Plasmodium berghei PBANKA_0204500 LCCL domain-containing protein, putative

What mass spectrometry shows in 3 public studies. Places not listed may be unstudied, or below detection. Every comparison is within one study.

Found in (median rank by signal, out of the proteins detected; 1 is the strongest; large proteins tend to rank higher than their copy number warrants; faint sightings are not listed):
- zygotes  #65 of 1200 (1 study)

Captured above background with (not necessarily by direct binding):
- anti-RFP pull-downs from Plasmodium berghei ANKA gametocytes; mCherry-PP1c pull-down vs wild-type control pull-down: 2.6× (n=5)
- anti-GFP pull-downs from Plasmodium berghei ookinetes expressing LAP3::GFP vs anti-GFP pull-downs from Plasmodium berghei ookinetes of LAP3 knockout parasites expressing GFP; LAP3::GFP pull-down vs LAP3-KO GFP control pull-down, without crosslinking: 30× (n=2)